## Homo sapiens LINGO3, Leucine-rich repeat and immunoglobulin-like domain-containing nogo receptor-interacting protein 3

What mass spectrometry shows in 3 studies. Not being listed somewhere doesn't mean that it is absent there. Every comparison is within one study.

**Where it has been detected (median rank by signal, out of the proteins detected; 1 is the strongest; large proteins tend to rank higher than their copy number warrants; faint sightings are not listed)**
- vitreous humor [rank 300 of 640 (1 study)]
- Purkinje cells [rank 2000 of 3400 (1 study)]
- substantia nigra [rank 3500 of 5200 (1 study)]